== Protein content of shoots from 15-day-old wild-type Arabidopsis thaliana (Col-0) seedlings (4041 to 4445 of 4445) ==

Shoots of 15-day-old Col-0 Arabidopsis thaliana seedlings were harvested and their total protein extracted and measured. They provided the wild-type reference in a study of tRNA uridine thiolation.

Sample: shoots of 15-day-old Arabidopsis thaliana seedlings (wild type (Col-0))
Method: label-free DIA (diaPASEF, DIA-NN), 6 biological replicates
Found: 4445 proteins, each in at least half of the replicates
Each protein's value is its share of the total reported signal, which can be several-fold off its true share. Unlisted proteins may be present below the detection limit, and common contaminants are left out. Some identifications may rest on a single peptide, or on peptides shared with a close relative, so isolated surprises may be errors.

gene name,protein,abundance (ppm),seen in
XBAT35,Putative E3 ubiquitin-protein ligase XBAT35,11,6/6
POT13,Potassium transporter 13,11,6/6
At4g21770,"RNA pseudouridine synthase 6, chloroplastic",10,6/6
PME17,Probable pectinesterase/pectinesterase inhibitor 17,10,6/6
PGRL1B,"PGR5-like protein 1B, chloroplastic",10,6/6
HCC1,"Protein SCO1 homolog 1, mitochondrial",10,6/6
At1g14010,Transmembrane emp24 domain-containing protein p24delta7,10,6/6
SDHAF2,"Succinate dehydrogenase assembly factor 2, mitochondrial",10,5/6
At1g53440,Probable LRR receptor-like serine/threonine-protein kinase At1g53440,10,6/6
At3g52640/At3g52650,Nicastrin,10,6/6
ICP55,"Intermediate cleaving peptidase 55, mitochondrial",10,6/6
CWINV3,"Beta-fructofuranosidase, insoluble isoenzyme CWINV3",10,6/6
GASA13/GASA6,Gibberellin-regulated protein 13,10,4/6
LPCAT1,Lysophospholipid acyltransferase 1,10,6/6
TFCD,Tubulin-folding cofactor D,10,6/6
At3g45310,Thiol protease aleurain-like,10,6/6
GT7,Putative glycosyltransferase 7,10,6/6
CSN6B,COP9 signalosome complex subunit 6b,10,6/6
VPS35B,Vacuolar protein sorting-associated protein 35B,10,6/6
KIN7K/KIN7L/KIN7C,"Kinesin-like protein KIN-7K, chloroplastic",10,6/6
RPS16-2,Small ribosomal subunit protein bS16m/bS16c,10,6/6
DSPTP1B,Dual specificity protein phosphatase 1B,10,6/6
RRP44A,Exosome complex exonuclease RRP44 homolog A,10,6/6
PER50,Peroxidase 50,10,6/6
RABA5B,Ras-related protein RABA5b,10,5/6
AAE1,Butanoate--CoA ligase AAE1,10,6/6
ACD11,Accelerated cell death 11,10,6/6
FAX1,"Protein FATTY ACID EXPORT 1, chloroplastic",10,6/6
At1g10310,NADPH-dependent pterin aldehyde reductase,10,5/6
COBL7,COBRA-like protein 7,10,6/6
RAF20,RAF-like serine/threonine-protein kinase 20,10,6/6
At2g01630,"Glucan endo-1,3-beta-glucosidase 3",10,5/6
RD21C,Probable cysteine protease RD21C,10,6/6
NLE1,Notchless protein homolog,10,6/6
CID7,Polyadenylate-binding protein-interacting protein 7,10,6/6
4CLL5,Peroxisomal OPC-8:0-CoA ligase 1,10,6/6
UGT89B1,Flavonol 3-O-glucosyltransferase UGT89B1,10,6/6
GNTI,"Alpha-1,3-mannosyl-glycoprotein 2-beta-N-acetylglucosaminyltransferase",10,6/6
LPEAT1,Lysophospholipid acyltransferase LPEAT1,10,6/6
PUX1,Plant UBX domain-containing protein 1,10,5/6
KTI12,Protein KTI12 homolog,10,6/6
At5g45160,Protein ROOT HAIR DEFECTIVE 3 homolog 2,10,6/6
GSTU25,Glutathione S-transferase U25,10,6/6
TOL5,TOM1-like protein 5,10,6/6
At4g15610,CASP-like protein 1D1,9.9,6/6
MCM3,DNA replication licensing factor MCM3,9.9,6/6
ATJ13,Chaperone protein dnaJ 13,9.9,5/6
APUM24,Pumilio homolog 24,9.9,6/6
CM2,Chorismate mutase 2,9.9,6/6
CXXS1,Thioredoxin-like protein CXXS1,9.9,6/6
At4g28400,Probable protein phosphatase 2C 58,9.9,5/6
PEX19-2,Peroxisome biogenesis protein 19-2,9.8,6/6
At1g19525,Pentatricopeptide repeat-containing protein At1g19525,9.8,6/6
PDV2,Plastid division protein PDV2,9.8,5/6
At2g17033,Pentatricopeptide repeat-containing protein At2g17033,9.8,6/6
SYNC2,"Asparagine--tRNA ligase, cytoplasmic 2",9.8,6/6
BGLU25,Probable inactive beta-glucosidase 25,9.8,6/6
RGLG2,E3 ubiquitin-protein ligase RGLG2,9.8,5/6
TMK1,Receptor protein kinase TMK1,9.7,6/6
GAMMACAL1,"Gamma carbonic anhydrase-like 1, mitochondrial",9.7,6/6
FIM5,Fimbrin-5,9.7,6/6
PXG4,Probable peroxygenase 4,9.7,6/6
At3g11320/At5g05820/UUAT1,Probable sugar phosphate/phosphate translocator At3g11320,9.7,4/6
At5g45490,Probable disease resistance protein At5g45490,9.7,6/6
DPL1,Sphingosine-1-phosphate lyase,9.7,6/6
At1g74320,Probable choline kinase 2,9.6,6/6
SCPL12,Serine carboxypeptidase-like 12,9.6,5/6
BRIX1-2/BRIX1-1,Ribosome biogenesis protein BRX1 homolog 2,9.6,6/6
HOS1,E3 ubiquitin-protein ligase HOS1,9.6,6/6
SPHK2/SPHK1,Sphingosine kinase 2,9.6,6/6
MCM2,DNA replication licensing factor MCM2,9.6,6/6
PME6,Probable pectinesterase/pectinesterase inhibitor 6,9.5,6/6
UGLYAH,(S)-ureidoglycine aminohydrolase,9.5,6/6
MIRO2,Mitochondrial Rho GTPase 2,9.5,6/6
GDPDL3,Glycerophosphodiester phosphodiesterase GDPDL3,9.5,6/6
SYP43,Syntaxin-43,9.5,6/6
SS2,"Starch synthase 2, chloroplastic/amyloplastic",9.5,6/6
QUA2,Probable pectin methyltransferase QUA2,9.4,6/6
CAMTA3,Calmodulin-binding transcription activator 3,9.4,6/6
At1g64760,"Glucan endo-1,3-beta-glucosidase 8",9.4,6/6
At5g22100,Probable RNA 3'-terminal phosphate cyclase-like protein,9.3,6/6
ASN1,Asparagine synthetase [glutamine-hydrolyzing] 1,9.3,6/6
TIM50,Mitochondrial import inner membrane translocase subunit TIM50,9.3,6/6
RIN4,RPM1-interacting protein 4,9.3,6/6
PDIL5-3,Protein disulfide-isomerase 5-3,9.3,6/6
OCP3,Protein OVEREXPRESSOR OF CATIONIC PEROXIDASE 3,9.3,6/6
OSCA1.2,Hyperosmolality-gated Ca2+ permeable channel 1.2,9.3,6/6
DDL,FHA domain-containing protein DDL,9.3,6/6
HRD1B,ERAD-associated E3 ubiquitin-protein ligase HRD1B,9.3,6/6
CCR4-4,Carbon catabolite repressor protein 4 homolog 4,9.3,6/6
At3g51890,Clathrin light chain 3,9.2,5/6
AKRP,"Ankyrin repeat domain-containing protein, chloroplastic",9.2,6/6
PFK4,"ATP-dependent 6-phosphofructokinase 4, chloroplastic",9.2,6/6
NPC4,Non-specific phospholipase C4,9.2,5/6
CB5LP,Cytochrome B5-like protein,9.2,6/6
RH35,DEAD-box ATP-dependent RNA helicase 35,9.2,6/6
CPSF30,30-kDa cleavage and polyadenylation specificity factor 30,9.2,6/6
CYP86A2,Cytochrome P450 86A2,9.2,6/6
NSH3,Nucleoside hydrolase 3,9.1,5/6
CGR3,Probable pectin methylesterase CGR3,9.1,6/6
MES9,Methylesterase 9,9.1,6/6
NDT2,"Nicotinamide adenine dinucleotide transporter 2, mitochondrial",9,6/6
At1g75140,Uncharacterized membrane protein At1g75140,9,5/6
SARD4,Protein SAR DEFICIENT 4,9,5/6
QSOX1,Sulfhydryl oxidase 1,8.9,6/6
At2g39270,"Probable adenylate kinase 6, chloroplastic",8.9,6/6
PBL27,Serine/threonine-protein kinase PBL27,8.9,6/6
UGT71C4,Flavonol 3-O-glucosyltransferase UGT71C4,8.9,6/6
VPS60-1,Vacuolar protein sorting-associated protein 60.1,8.8,6/6
ACA9,"Calcium-transporting ATPase 9, plasma membrane-type",8.8,4/6
ASK4,SKP1-like protein 4,8.8,6/6
PES,Pescadillo homolog,8.8,6/6
ESP3,Pre-mRNA-splicing factor ATP-dependent RNA helicase DEAH1,8.8,6/6
SCPL51,Serine carboxypeptidase-like 51,8.8,6/6
KCS20,3-ketoacyl-CoA synthase 20,8.7,6/6
GDPDL4,Glycerophosphodiester phosphodiesterase GDPDL4,8.7,6/6
HGO,"Homogentisate 1,2-dioxygenase",8.7,6/6
RH42,DEAD-box ATP-dependent RNA helicase 42,8.7,6/6
CDC48E,Cell division control protein 48 homolog E,8.6,6/6
DIR7,Dirigent protein 7,8.6,6/6
TED6,Protein TRACHEARY ELEMENT DIFFERENTIATION-RELATED 6,8.6,6/6
MAEA,Protein MAEA homolog,8.6,6/6
PEP,RNA-binding KH domain-containing protein PEPPER,8.6,6/6
GSTU1,Glutathione S-transferase U1,8.5,6/6
HHT1,Omega-hydroxypalmitate O-feruloyl transferase,8.5,6/6
AUG4,AUGMIN subunit 4,8.4,6/6
DHNAT1,"1,4-dihydroxy-2-naphthoyl-CoA thioesterase 1",8.4,4/6
UTR6,CMP-sialic acid transporter 3,8.4,5/6
PUMP5,Mitochondrial uncoupling protein 5,8.4,6/6
ARD2,Acireductone dioxygenase 2,8.4,6/6
KAT3,Potassium channel KAT3,8.3,6/6
MFDX2/MFDX1,"Adrenodoxin-like protein 2, mitochondrial",8.3,6/6
RPL2-C,"Large ribosomal subunit protein uL2my, C-terminal part",8.3,6/6
NUDT26,"Nudix hydrolase 26, chloroplastic",8.3,6/6
RPL2-N,"Large ribosomal subunit protein uL2mz, N-terminal part",8.3,6/6
MORF3,"Multiple organellar RNA editing factor 3, mitochondrial",8.3,6/6
CRK6/CRK4,CDPK-related kinase 6,8.3,6/6
PUX3,Plant UBX domain-containing protein 3,8.2,5/6
URGT3,UDP-rhamnose/UDP-galactose transporter 3,8.1,6/6
NAP1,Protein NAP1,8.1,4/6
GAPCP2,"Glyceraldehyde-3-phosphate dehydrogenase GAPCP2, chloroplastic",8.1,6/6
BSK6,Serine/threonine-protein kinase BSK6,8.1,6/6
PER1/PER2,Peroxidase 1,8.1,4/6
ATG8A/ATG8C,Autophagy-related protein 8a,8.1,6/6
VPS24-1,Vacuolar protein sorting-associated protein 24 homolog 1,8.1,6/6
MCM7,DNA replication licensing factor MCM7,8.1,6/6
HAG1,Histone acetyltransferase GCN5,8.1,5/6
FRO7/FRO6,"Ferric reduction oxidase 7, chloroplastic",8.1,6/6
NUP50B,Nuclear pore complex protein NUP50B,8.1,6/6
GTS1,WD repeat-containing protein GTS1,8.1,6/6
ADT3,"Arogenate dehydratase 3, chloroplastic",8.1,6/6
At4g22990,SPX domain-containing membrane protein At4g22990,8,6/6
PURU2,"Formyltetrahydrofolate deformylase 2, mitochondrial",8,6/6
At5g35200,Putative clathrin assembly protein At5g35200,8,6/6
RPI1,Probable ribose-5-phosphate isomerase 1,8,6/6
At4g06744,Uncharacterized protein At4g06744,8,6/6
LON4,"Lon protease homolog 4, chloroplastic/mitochondrial",8,3/6
SCC3,Sister-chromatid cohesion protein 3,7.9,6/6
MPK2,Mitogen-activated protein kinase 2,7.9,6/6
EML1,Protein EMSY-LIKE 1,7.9,6/6
TOC132,"Translocase of chloroplast 132, chloroplastic",7.8,5/6
MORF1,"Multiple organellar RNA editing factor 1, mitochondrial",7.8,6/6
BGAL1,Beta-galactosidase 1,7.8,6/6
SPT6,Transcription elongation factor SPT6 homolog,7.8,6/6
UGT71C3,UDP-glycosyltransferase 71C3,7.8,5/6
PAT13,Probable protein S-acyltransferase 13,7.8,5/6
ATG8E,Autophagy-related protein 8e,7.8,6/6
APA3,Aspartic proteinase A3,7.7,6/6
UGT73B4,UDP-glycosyltransferase 73B4,7.7,6/6
SBT2.2,Subtilisin-like protease SBT2.2,7.7,6/6
FLS5,Probable flavonol synthase 5,7.6,6/6
ACR3,ACT domain-containing protein ACR3,7.6,6/6
U2AF35A,Splicing factor U2af small subunit A,7.6,6/6
RH9,"DEAD-box ATP-dependent RNA helicase 9, mitochondrial",7.6,6/6
ILR1,IAA-amino acid hydrolase ILR1,7.6,6/6
HAL3A,Phosphopantothenoylcysteine decarboxylase,7.6,6/6
EYA,Protein phosphatase EYA,7.6,5/6
TTM3,Triphosphate tunnel metalloenzyme 3,7.6,6/6
ACL5,Thermospermine synthase ACAULIS5,7.6,6/6
SCPL11,Serine carboxypeptidase-like 11,7.6,5/6
CBL1/CBL9,Calcineurin B-like protein 1,7.5,6/6
At3g20650,mRNA cap guanine-N(7) methyltransferase 1,7.5,6/6
At3g02320,tRNA (guanine(26)-N(2))-dimethyltransferase 2,7.5,6/6
PRS2,"Ribose-phosphate pyrophosphokinase 2, chloroplastic",7.5,6/6
CRK12,Putative cysteine-rich receptor-like protein kinase 12,7.5,5/6
PSD,Exportin-T,7.5,4/6
BIM2,Transcription factor BIM2,7.4,6/6
DBR1,Lariat debranching enzyme,7.4,6/6
KAT1,"3-ketoacyl-CoA thiolase 1, peroxisomal",7.4,6/6
GULLO2,L-gulonolactone oxidase 2,7.4,6/6
PUB13,U-box domain-containing protein 13,7.4,6/6
AHB1,Anaerobic nitrite reductase AHB1,7.4,6/6
GCP2,Gamma-tubulin complex component 2,7.4,6/6
At2g21290,Small ribosomal subunit protein bTHXm,7.3,6/6
FXG1,Alpha-L-fucosidase 3,7.3,6/6
VQ1,VQ motif-containing protein 1,7.2,6/6
At5g56590,"Glucan endo-1,3-beta-glucosidase 13",7.2,6/6
MTP1,Metal tolerance protein 1,7.2,6/6
NCER2,Neutral ceramidase 2,7.2,6/6
LAC3,Laccase-3,7.2,6/6
DHS,Deoxyhypusine synthase,7.2,6/6
PLR3,Probable pinoresinol-lariciresinol reductase 3,7.2,6/6
SEC5B,Exocyst complex component SEC5B,7.1,6/6
IRE,Probable serine/threonine protein kinase IRE,7.1,6/6
ZIP11,Zinc transporter 11,7.1,6/6
At1g02370,"Pentatricopeptide repeat-containing protein At1g02370, mitochondrial",7.1,6/6
JAL20,Jacalin-related lectin 20,7.1,6/6
PDP1,PWWP domain-containing protein 1,7.1,6/6
UGT92A1,UDP-glycosyltransferase 92A1,7.1,6/6
XCP1,Cysteine protease XCP1,7,6/6
At4g31790,Probable diphthine methyl ester synthase,7,6/6
DGK3,Diacylglycerol kinase 3,7,6/6
PAT10,Protein S-acyltransferase 10,7,6/6
GET3C,ATPase GET3C,7,4/6
CYP65,Peptidyl-prolyl cis-trans isomerase CYP65,7,5/6
CAN2,Staphylococcal-like nuclease CAN2,6.9,6/6
EXPA4,Expansin-A4,6.9,6/6
MED16,Mediator of RNA polymerase II transcription subunit 16,6.9,4/6
At1g67360,REF/SRPP-like protein At1g67360,6.9,6/6
At4g20460,Probable UDP-arabinose 4-epimerase 3,6.9,6/6
PRT6,E3 ubiquitin-protein ligase PRT6,6.9,6/6
At2g43610/At2g43620,Endochitinase At2g43610,6.9,5/6
SBT4.13,Subtilisin-like protease SBT4.13,6.9,4/6
SDR3b,Short-chain dehydrogenase reductase 3b,6.8,5/6
PEX7,Peroxisome biogenesis protein 7,6.8,4/6
AIG2C,Protein AIG2 C,6.8,6/6
At1g76050,"RNA pseudouridine synthase 2, chloroplastic",6.8,6/6
MEMB11,Membrin-11,6.8,6/6
ANTR1,"Sodium-dependent phosphate transport protein 1, chloroplastic",6.8,6/6
PUX11,Plant UBX domain-containing protein 11,6.8,6/6
CPK12,Calcium-dependent protein kinase 12,6.8,5/6
NAR1,Protein NAR1,6.7,6/6
At5g24760,Alcohol dehydrogenase-like 6,6.7,6/6
RFC2,Replication factor C subunit 2,6.7,6/6
ASB2,"Anthranilate synthase beta subunit 2, chloroplastic",6.6,4/6
HMA1,"Probable cadmium/zinc-transporting ATPase HMA1, chloroplastic",6.6,6/6
PER27,Peroxidase 27,6.6,6/6
NUP214,Nuclear pore complex protein NUP214,6.6,6/6
MDAR3,Monodehydroascorbate reductase 3,6.6,5/6
CHR17/CHR11,ISWI chromatin-remodeling complex ATPase CHR17,6.5,6/6
APT2,Adenine phosphoribosyltransferase 2,6.5,6/6
ABCI17,ABC transporter I family member 17,6.5,6/6
MTN2,5'-methylthioadenosine/S-adenosylhomocysteine nucleosidase,6.5,3/6
LSM8,Sm-like protein LSM8,6.5,5/6
GLO5,Glycolate oxidase 3,6.5,6/6
LCV2,Protein LIKE COV 2,6.4,6/6
UGT90A1,UDP-glycosyltransferase 90A1,6.4,6/6
TTL,Uric acid degradation bifunctional protein TTL,6.4,6/6
At2g39750,Probable methyltransferase PMT11,6.4,6/6
KU80,ATP-dependent DNA helicase 2 subunit KU80,6.4,6/6
CRYD,"Cryptochrome DASH, chloroplastic/mitochondrial",6.4,4/6
ALMT9,Aluminum-activated malate transporter 9,6.4,5/6
PER72,Peroxidase 72,6.3,6/6
At3g54130,Ataxin-3 homolog,6.3,6/6
UBP9/UBP10,Ubiquitin carboxyl-terminal hydrolase 9,6.3,6/6
CCC1,Cation-chloride cotransporter 1,6.3,6/6
TMKL1,Putative kinase-like protein TMKL1,6.3,6/6
TPS10,"Probable alpha,alpha-trehalose-phosphate synthase [UDP-forming] 10",6.2,6/6
GIP1L,GBF-interacting protein 1-like,6.2,6/6
At5g19230,Uncharacterized GPI-anchored protein At5g19230,6.2,5/6
PUX2,Plant UBX domain-containing protein 2,6.2,6/6
BON1,Protein BONZAI 1,6.2,6/6
VIR,Protein virilizer homolog,6.2,6/6
NUP54,Nuclear pore complex protein NUP54,6.1,6/6
PEX11A,Peroxisomal membrane protein 11A,6.1,5/6
PRMT6,Probable protein arginine N-methyltransferase 6,6.1,6/6
TPS27/TPS23,"1,8-cineole synthase 1, chloroplastic",6.1,6/6
MAP70.4,Microtubule-associated protein 70-4,6.1,5/6
GYRBC,"DNA gyrase subunit B, chloroplastic",6.1,6/6
URE,Urease,6.1,6/6
At5g14450,GDSL esterase/lipase At5g14450,6,6/6
UGD1,UDP-glucose 6-dehydrogenase 1,6,6/6
PIN7,Auxin efflux carrier component 7,6,5/6
APR3,"5'-adenylylsulfate reductase 3, chloroplastic",6,4/6
RBR1,Retinoblastoma-related protein 1,5.9,5/6
LPP1,Lipid phosphate phosphatase 1,5.9,6/6
ALAAT2,"Alanine aminotransferase 2, mitochondrial",5.9,4/6
GC2,Golgin candidate 2,5.9,6/6
NSRA,Nuclear speckle RNA-binding protein A,5.8,6/6
At3g58530,F-box protein At3g58530,5.8,6/6
AGM2,Arabinogalactan O-methyltransferase 2,5.7,4/6
At3g56120,tRNA (guanine(37)-N(1))-methyltransferase 1,5.7,6/6
At4g24730,Manganese-dependent ADP-ribose/CDP-alcohol diphosphatase,5.6,6/6
NRPA1,DNA-directed RNA polymerase I subunit 1,5.6,6/6
CHS,Chalcone synthase,5.6,6/6
MO2,Monooxygenase 2,5.6,6/6
At1g30760,Monolignol oxidoreductase AtBBE-like 13,5.6,5/6
At3g61520,"Pentatricopeptide repeat-containing protein At3g61520, mitochondrial",5.5,6/6
MTP11,Metal tolerance protein 11,5.5,4/6
GLO4,Peroxisomal (S)-2-hydroxyacid oxidase GLO4,5.5,6/6
ELP4,Elongator complex protein 4,5.5,5/6
At1g12200,Flavin-containing monooxygenase FMO GS-OX-like 2,5.4,5/6
UKL2,"Uridine/cytidine kinase UKL1, chloroplastic",5.4,4/6
ABCA2,ABC transporter A family member 2,5.3,5/6
ACCT1,Acetyl-CoA acetyltransferase 1,5.3,6/6
BHLH3,Transcription factor bHLH3,5.3,6/6
FLA7,Fasciclin-like arabinogalactan protein 7,5.2,6/6
FEN1,Flap endonuclease 1,5.2,5/6
PLDGAMMA3,Phospholipase D gamma 3,5.2,6/6
At2g34300,Probable methyltransferase PMT25,5.2,6/6
COX11,"Cytochrome c oxidase assembly protein COX11, mitochondrial",5.2,6/6
ARC5,Dynamin-like protein ARC5,5.2,3/6
MOS2,Protein MOS2,5.1,6/6
AHL3,AT-hook motif nuclear-localized protein 3,5.1,6/6
HDA6,Histone deacetylase 6,5.1,5/6
CBSCBSPB2,CBS domain-containing protein CBSCBSPB2,5.1,3/6
At3g06410,Zinc finger CCCH domain-containing protein 34,5.1,6/6
At2g32450,Uncharacterized TPR repeat-containing protein At2g32450,5.1,3/6
PME35,Probable pectinesterase/pectinesterase inhibitor 35,5,6/6
UGT73B5,UDP-glycosyltransferase 73B5,5,6/6
P4H7,Probable prolyl 4-hydroxylase 7,4.9,5/6
HSCB,Iron-sulfur cluster co-chaperone protein HscB homolog,4.9,6/6
CHER1,Choline transporter protein 1,4.9,5/6
CP1,Calcium-binding protein CP1,4.9,6/6
GAUT10,Probable galacturonosyltransferase 10,4.9,6/6
BGLU15,Beta-glucosidase 15,4.8,5/6
At4g26220,Probable caffeoyl-CoA O-methyltransferase At4g26220,4.8,4/6
IDN2,Protein INVOLVED IN DE NOVO 2,4.8,6/6
HNL,Alpha-hydroxynitrile lyase,4.8,5/6
MEFG2,"Elongation factor G-2, mitochondrial",4.8,5/6
TRZ2,"tRNase Z TRZ2, chloroplastic",4.7,3/6
HISN3,"1-(5-phosphoribosyl)-5-[(5-phosphoribosylamino)methylideneamino] imidazole-4-carboxamide isomerase HISN3, chloroplastic",4.7,6/6
SSL11,Protein STRICTOSIDINE SYNTHASE-LIKE 11,4.7,4/6
PILS6,Protein PIN-LIKES 6,4.7,6/6
At1g76760,"Thioredoxin Y1, chloroplastic",4.6,6/6
URT1,UTP:RNA uridylyltransferase 1,4.6,6/6
PER44,Peroxidase 44,4.6,6/6
SYP52,Syntaxin-52,4.4,5/6
LARP1C,La-related protein 1C,4.3,6/6
SCPL20,Serine carboxypeptidase-like 20,4.3,6/6
SPR1,Protein SPIRAL1,4.3,6/6
PTB,Polypyrimidine tract-binding protein homolog 1,4.3,5/6
SLP1,Shewanella-like protein phosphatase 1,4.2,5/6
PIP2-4,Probable aquaporin PIP2-4,4.2,5/6
MFDR,"NADPH:adrenodoxin oxidoreductase, mitochondrial",4.1,3/6
AE7,Protein AE7,4.1,6/6
At1g60750,Probable aldo-keto reductase 6,4.1,4/6
FY,Flowering time control protein FY,4.1,4/6
GRP23,Pentatricopeptide repeat-containing protein At1g10270,4.1,5/6
MLO1,MLO-like protein 1,4.1,6/6
ELP5,Elongator complex protein 5,4.1,5/6
APC7,Anaphase-promoting complex subunit 7,4.1,6/6
APF1,Aspartyl protease family protein 1,4.1,5/6
THO2,THO complex subunit 2,4.1,6/6
At5g09300,"2-oxoisovalerate dehydrogenase subunit alpha 2, mitochondrial",4,5/6
At4g06599,Ubiquitin-like domain-containing CTD phosphatase,4,6/6
At1g27900,Probable pre-mRNA-splicing factor ATP-dependent RNA helicase DEAH4,4,6/6
PKSA,Type III polyketide synthase A,4,4/6
TBL16,Protein trichome birefringence-like 16,3.9,6/6
PEX19-1,Peroxisome biogenesis protein 19-1,3.8,6/6
At5g61530,Uncharacterized Rho GTPase-activating protein At5g61530,3.8,6/6
CEL1,Endoglucanase 8,3.7,6/6
UGT74E2,UDP-glycosyltransferase 74E2,3.7,6/6
SERGT1,Peptidyl serine alpha-galactosyltransferase,3.7,5/6
RDL5,Probable cysteine protease RDL5,3.7,6/6
PHT1-4,Inorganic phosphate transporter 1-4,3.6,6/6
NTMC2T6.1,C2 domain-containing protein At1g53590,3.6,5/6
AT2S2,2S seed storage protein 2,3.5,6/6
CpNIFS3,"Probable L-cysteine desulfhydrase, chloroplastic",3.4,4/6
DIR14,Dirigent protein 14,3.3,6/6
At5g64680,Mediator-associated protein 2,3.2,5/6
DMR6,Protein DOWNY MILDEW RESISTANCE 6,3.1,3/6
IP5P3,Type IV inositol polyphosphate 5-phosphatase 3,3.1,6/6
LSG1-2,GTPase LSG1-2,3.1,4/6
At1g18980,Germin-like protein subfamily T member 2,3.1,6/6
At4g31860,Probable protein phosphatase 2C 60,3.1,6/6
NPSN11,Novel plant SNARE 11,3,4/6
RH20,DEAD-box ATP-dependent RNA helicase 20,3,5/6
rsgA,"Small ribosomal subunit biogenesis GTPase RsgA 1, mitochondrial",3,5/6
At1g09390,GDSL esterase/lipase At1g09390,3,3/6
PKL,CHD3-type chromatin-remodeling factor PICKLE,2.9,5/6
LSM1B,Sm-like protein LSM1B,2.9,5/6
AMT1-2,Ammonium transporter 1 member 2,2.9,3/6
SBT4.12,Subtilisin-like protease SBT4.12,2.9,5/6
SIP1-1,Aquaporin SIP1-1,2.8,3/6
AHL10,AT-hook motif nuclear-localized protein 10,2.7,4/6
CYP710A2,Cytochrome P450 710A2,2.6,4/6
SUS3,Sucrose synthase 3,2.5,4/6
At2g38610,KH domain-containing protein At2g38610,2.5,3/6
CID11,Polyadenylate-binding protein-interacting protein 11,2.5,4/6
LTP8,Non-specific lipid-transfer protein 8,2.5,3/6
SRG1,Protein SRG1,2.4,6/6
ANNAT7,Annexin D7,2.4,5/6
MAD1,Mitotic spindle checkpoint protein MAD1,2.3,4/6
CYB561C,Probable transmembrane ascorbate ferrireductase 3,2.3,6/6
FTSH10,"ATP-dependent zinc metalloprotease FTSH 10, mitochondrial",2.2,3/6
CYP71B34,Cytochrome P450 71B34,2.1,4/6
gpmA1,"2,3-bisphosphoglycerate-dependent phosphoglycerate mutase 1",2.1,6/6
VAR3,"Zinc finger protein VAR3, chloroplastic",2.1,4/6
SURF1,Surfeit locus protein 1,2,3/6
GSTF4,Glutathione S-transferase F4,1.9,4/6
TEB,Protein TEEBE,1.9,3/6
At4g03120,U1 small nuclear ribonucleoprotein C,1.8,3/6
At4g17280,Cytochrome b561 and DOMON domain-containing protein At4g17280,1.8,4/6
EGC2,EG45-like domain containing protein 2,1.8,3/6
IRX14,"Beta-1,4-xylosyltransferase IRX14",1.7,3/6
BGLU46,Beta-glucosidase 46,1.7,4/6
ABCC8,ABC transporter C family member 8,1.6,3/6
FMOGS-OX4,Flavin-containing monooxygenase FMO GS-OX4,1.5,5/6
SULTR1;2,Sulfate transporter 1.2,1.4,5/6
GULLO3,L-gulonolactone oxidase 3,1.3,3/6
ASMT,Acetylserotonin O-methyltransferase,1.2,4/6
At5g24010,Probable receptor-like protein kinase At5g24010,0.98,3/6
EXPA17,Putative expansin-A17,0.61,3/6
ADC2,Arginine decarboxylase 2,0.59,3/6